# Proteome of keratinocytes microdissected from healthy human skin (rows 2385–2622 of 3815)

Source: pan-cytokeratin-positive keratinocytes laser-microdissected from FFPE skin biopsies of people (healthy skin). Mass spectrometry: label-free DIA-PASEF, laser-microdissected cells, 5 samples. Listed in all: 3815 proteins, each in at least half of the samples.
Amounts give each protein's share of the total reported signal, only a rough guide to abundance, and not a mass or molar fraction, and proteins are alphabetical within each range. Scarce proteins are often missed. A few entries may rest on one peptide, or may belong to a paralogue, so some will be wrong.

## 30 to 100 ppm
Aladin (AAAS); Alanyl-tRNA editing protein Aarsd1 (AARSD1); L-aminoadipate-semialdehyde dehydrogenase-phosphopantetheinyl transferase (AASDHPPT); Palmitoyl-protein thioesterase ABHD10, mitochondrial (ABHD10); sn-1-specific diacylglycerol lipase ABHD11 (ABHD11); 3-ketoacyl-CoA thiolase, peroxisomal (ACAA1); Isobutyryl-CoA dehydrogenase, mitochondrial (ACAD8); Malonate--CoA ligase ACSF3, mitochondrial (ACSF3); Acylglycerol kinase, mitochondrial (AGK); Adenylate kinase isoenzyme 1 (AK1); AMP deaminase 3 (AMPD3).
Rho guanine nucleotide exchange factor 1 (ARHGEF1); Rho guanine nucleotide exchange factor 12 (ARHGEF12); ADP-ribosylation factor-like protein 1 (ARL1); ADP-ribosylation factor-like protein 6-interacting protein 4 (ARL6IP4); ADP-ribosylation factor-like protein 6-interacting protein 6 (ARL6IP6); Armadillo repeat-containing protein 8 (ARMC8); Arpin (ARPIN); Probable bifunctional dTTP/UTP pyrophosphatase/methyltransferase protein (ASMTL); Atlastin-2 (ATL2); V-type proton ATPase subunit F (ATP6V1F); V-type proton ATPase subunit G 1 (ATP6V1G1).
Bromodomain-containing protein 4 (BRD4); C1q-related factor (C1QL1); Caveolin-1 (CAV1); Chromobox protein homolog 1 (CBX1); Chromobox protein homolog 5 (CBX5); Coiled-coil domain-containing protein 124 (CCDC124); PAT complex subunit CCDC47 (CCDC47); Coiled-coil domain-containing protein 93 (CCDC93); CD2 antigen cytoplasmic tail-binding protein 2 (CD2BP2); Serine/threonine-protein kinase MRCK gamma (CDC42BPG); Cadherin-3 (CDH3).
CDP-diacylglycerol--inositol 3-phosphatidyltransferase (CDIPT); Cyclin-dependent kinase 6 (CDK6); CUGBP Elav-like family member 1 (CELF1); Ceramide synthase 3 (CERS3); Cilia- and flagella-associated protein 20 (CFAP20); Complement factor B (CFB); Chitinase domain-containing protein 1 (CHID1); Protein cholesin (CHLSN); Methylosome subunit pICln (CLNS1A); ATP-dependent Clp protease proteolytic subunit, mitochondrial (CLPP); CCR4-NOT transcription complex subunit 3 (CNOT3).
Cordon-bleu protein-like 1 (COBLL1); Conserved oligomeric Golgi complex subunit 6 (COG6); Coatomer subunit zeta-1 (COPZ1); Atypical kinase COQ8A, mitochondrial (COQ8A); Ceruloplasmin (CP); Tyrosine-protein kinase CSK (CSK); Chondroitin sulfate proteoglycan 4 (CSPG4); Beta-catenin-interacting protein 1 (CTNNBIP1); Cullin-2 (CUL2); CYFIP-related Rac1 interactor B (CYRIB); DAZ-associated protein 1 (DAZAP1).
Dephospho-CoA kinase domain-containing protein (DCAKD); Decorin (DCN); ATP-dependent RNA helicase DDX18 (DDX18); Probable ATP-dependent RNA helicase DDX52 (DDX52); ATP-dependent RNA helicase DHX29 (DHX29); DnaJ homolog subfamily C member 17 (DNAJC17); Deoxyribonuclease-2-alpha (DNASE2); Dolichol-phosphate mannosyltransferase subunit 3 (DPM3); Proteasome adapter and scaffold protein ECM29 (ECPAS); Embryonal Fyn-associated substrate (EFS); Eukaryotic translation initiation factor 3 subunit M (EIF3M).
Eukaryotic translation initiation factor 4 gamma 3 (EIF4G3); Eukaryotic translation initiation factor 5B (EIF5B); Engulfment and cell motility protein 3 (ELMO3); Elongator complex protein 3 (ELP3); Uridylate-specific endoribonuclease (ENDOU); Endoplasmic reticulum-Golgi intermediate compartment protein 1 (ERGIC1); Espin (ESPN); Exosome complex component 10 (EXOSC10); Exosome complex component MTR3 (EXOSC6); FAS-associated factor 2 (FAF2); Fibrillin-2 (FBN2).
Fibroblast growth factor receptor 3 (FGFR3); Mitochondrial fission 1 protein (FIS1); Peptidyl-prolyl cis-trans isomerase FKBP8 (FKBP8); Protein farnesyltransferase/geranylgeranyltransferase type-1 subunit alpha (FNTA); Cyclin-G-associated kinase (GAK); GTPase-activating protein and VPS9 domain-containing protein 1 (GAPVD1); Cytokine-like nuclear factor N-PAC (GLYR1); Gephyrin (GPHN); Glutathione S-transferase Mu 1 (GSTM1); Very-long-chain (3R)-3-hydroxyacyl-CoA dehydratase 3 (HACD3); Hemoglobin subunit delta (HBD).
Hepatoma-derived growth factor-related protein 2 (HDGFL2); HEAT repeat-containing protein 1 (HEATR1); Adenosine 5'-monophosphoramidase HINT2 (HINT2); HLA class II histocompatibility antigen, DR alpha chain (HLA-DRA); Signal peptide peptidase (HM13); Very-long-chain 3-oxoacyl-CoA reductase (HSD17B12); Protein HTATIP2 (HTATIP2); Intraflagellar transport protein 172 homolog (IFT172); Immunoglobulin heavy constant mu (IGHM); Immunoglobulin kappa variable 1-5 (IGKV1-5); Interferon regulatory factor 3 (IRF3).
Inosine triphosphate pyrophosphatase (ITPA); Lysine demethylase 5A (KDM5A); Protein KRI1 homolog (KRI1); Keratin, type II cuticular Hb2 (KRT82); Serine beta-lactamase-like protein LACTB, mitochondrial (LACTB); La-related protein 7 (LARP7); DNA ligase 3 (LIG3); Lysophosphatidylcholine acyltransferase 2 (LPCAT2); Leucine-rich repeat-containing protein 57 (LRRC57); Lymphocyte-specific protein 1 (LSP1); Cell growth-regulating nucleolar protein (LYAR).
Protein LZIC (LZIC); ADP-ribose glycohydrolase MACROD1 (MACROD1); Alpha-mannosidase 2 (MAN2A1); Dual specificity mitogen-activated protein kinase kinase 2 (MAP2K2); Dual specificity mitogen-activated protein kinase kinase 4 (MAP2K4); Mitogen-activated protein kinase kinase kinase 4 (MAP3K4); Membrane-bound acylglycerophosphatidylinositol O-acyltransferase MBOAT7 (MBOAT7); eEF1A lysine and N-terminal methyltransferase (METTL13); Glutathione S-transferase 3, mitochondrial (MGST3); MICAL-like protein 1 (MICALL1); Matrix metalloproteinase-14 (MMP14).
Large ribosomal subunit protein bL19m (MRPL19); Large ribosomal subunit protein uL24m (MRPL24); Large ribosomal subunit protein bL9m (MRPL9); Small ribosomal subunit protein uS3m (MRPS24); ATP synthase F(0) complex subunit a (MT-ATP6); Cytochrome b (MT-CYB); NADH-ubiquinone oxidoreductase chain 5 (MT-ND5); Serine/threonine-protein kinase mTOR (MTOR); Myeloid differentiation primary response protein MyD88 (MYD88); Unconventional myosin-VI (MYO6); N-alpha-acetyltransferase 50 (NAA50).
ATP-dependent (S)-NAD(P)H-hydrate dehydratase (NAXD); Nuclear distribution protein nudE-like 1 (NDEL1); NADH dehydrogenase [ubiquinone] 1 alpha subcomplex subunit 6 (NDUFA6); NADH dehydrogenase [ubiquinone] flavoprotein 3, mitochondrial (NDUFV3); Serine/threonine-protein kinase Nek7 (NEK7); Ribosome quality control complex subunit NEMF (NEMF); Ninein (NIN); Nipped-B-like protein (NIPBL); Nuclear protein localization protein 4 homolog (NPLOC4); Sterol-4-alpha-carboxylate 3-dehydrogenase, decarboxylating (NSDHL); U8 snoRNA-decapping enzyme (NUDT16).
Protein numb homolog (NUMB); Nucleoporin Nup43 (NUP43); Nucleoporin p54 (NUP54); Nuclear pore complex protein Nup85 (NUP85); Protein kinase C and casein kinase substrate in neurons protein 3 (PACSIN3); Serine/threonine-protein kinase PAK 1 (PAK1); Propionyl-CoA carboxylase beta chain, mitochondrial (PCCB); Phosducin-like protein 3 (PDCL3); [Pyruvate dehydrogenase [acetyl-transferring]]-phosphatase 1, mitochondrial (PDP1); Sister chromatid cohesion protein PDS5 homolog B (PDS5B); Peroxisomal membrane protein 11B (PEX11B).
Presequence protease, mitochondrial (PITRM1); Putative phospholipase B-like 2 (PLBD2); Phospholipase D1 (PLD1); Plasminogen receptor (KT) (PLGRKT); Pleiotropic regulator 1 (PLRG1); Plexin domain-containing protein 2 (PLXDC2); Mitochondrial-processing peptidase subunit beta (PMPCB); DNA polymerase beta (POLB); DNA-directed RNA polymerases I, II, and III subunit RPABC5 (POLR2L); Amidophosphoribosyltransferase (PPAT); Protein phosphatase 1A (PPM1A).
Protein phosphatase 1F (PPM1F); Protein phosphatase 1G (PPM1G); Protoporphyrinogen oxidase (PPOX); Neurabin-2 (PPP1R9B); Guanine nucleotide-exchange factor SEC12 (PREB); cAMP-dependent protein kinase type I-alpha regulatory subunit (PRKAR1A); U4/U6 small nuclear ribonucleoprotein Prp31 (PRPF31); Ribose-phosphate pyrophosphokinase 3 (PRPS1L1); Proteasome inhibitor PI31 subunit (PSMF1); Tyrosine-protein phosphatase non-receptor type 1 (PTPN1); Tyrosine-protein phosphatase non-receptor type 13 (PTPN13).
Queuine tRNA-ribosyltransferase catalytic subunit 1 (QTRT1); Geranylgeranyl transferase type-2 subunit alpha (RABGGTA); Histone-binding protein RBBP7 (RBBP7); 2-iminobutanoate/2-iminopropanoate deaminase (RIDA); Antiviral innate immune response receptor RIG-I (RIGI); E3 ubiquitin-protein ligase BRE1B (RNF40); Ribosomal protein S6 kinase alpha-4 (RPS6KA4); Ribonucleoside-diphosphate reductase subunit M2 B (RRM2B); Ribosomal RNA processing protein 1 homolog A (RRP1); Protein S100-B (S100B); Secernin-2 (SCRN2).
Syndecan-4 (SDC4); Translocation protein SEC63 homolog (SEC63); Serpin A12 (SERPINA12); Splicing factor 3B subunit 4 (SF3B4); Sideroflexin-1 (SFXN1); Long-chain fatty acid transport protein 4 (SLC27A4); SAFB-like transcription modulator (SLTM); SWI/SNF-related matrix-associated actin-dependent regulator of chromatin subfamily B member 1 (SMARCB1); Structural maintenance of chromosomes flexible hinge domain-containing protein 1 (SMCHD1); Ankyrin repeat domain-containing protein SOWAHC (SOWAHC); Protein SSXT (SS18).
Cohesin subunit SA-1 (STAG1); Signal-transducing adaptor protein 2 (STAP2); StAR-related lipid transfer protein 5 (STARD5); Double-stranded RNA-binding protein Staufen homolog 1 (STAU1); Striatin (STRN); Syntaxin-binding protein 2 (STXBP2); Inactive C-alpha-formylglycine-generating enzyme 2 (SUMF2); Switch-associated protein 70 (SWAP70); Serine/threonine-protein kinase TAO3 (TAOK3); Tubulin-folding cofactor B (TBCB); F-box-like/WD repeat-containing protein TBL1XR1 (TBL1XR1).
Tuftelin-interacting protein 11 (TFIP11); Thymocyte nuclear protein 1 (THYN1); Mitochondrial import inner membrane translocase subunit Tim8 B (TIMM8B); Transmembrane emp24 domain-containing protein 2 (TMED2); Cell cycle control protein 50A (TMEM30A); Tropomyosin beta chain (TPM2); TRAF-type zinc finger domain-containing protein 1 (TRAFD1); E3 ubiquitin-protein ligase TRIM47 (TRIM47); tRNA methyltransferase 10 homolog C (TRMT10C); Translin-associated protein X (TSNAX); Thiosulfate sulfurtransferase (TST).
NEDD8-activating enzyme E1 catalytic subunit (UBA3); (E3-independent) E2 ubiquitin-conjugating enzyme (UBE2O); Ubiquitin-conjugating enzyme E2 Z (UBE2Z); Vesicle transport protein USE1 (USE1); Ubiquitin carboxyl-terminal hydrolase 4 (USP4); Utrophin (UTRN); Vacuolar protein sorting-associated protein 18 homolog (VPS18); Vacuolar protein sorting-associated protein 26B (VPS26B); Vesicle transport through interaction with t-SNAREs homolog 1B (VTI1B); Ribosome biogenesis protein WDR12 (WDR12); WD repeat-containing protein 70 (WDR70).
Pre-mRNA-splicing factor SYF1 (XAB2); Transcriptional coactivator YAP1 (YAP1); YTH domain-containing protein 1 (YTHDC1); Transcriptional repressor protein YY1 (YY1); Zinc finger CCCH domain-containing protein 14 (ZC3H14); Zinc finger RNA-binding protein (ZFR); Cytoplasmic 60S subunit biogenesis factor ZNF622 (ZNF622).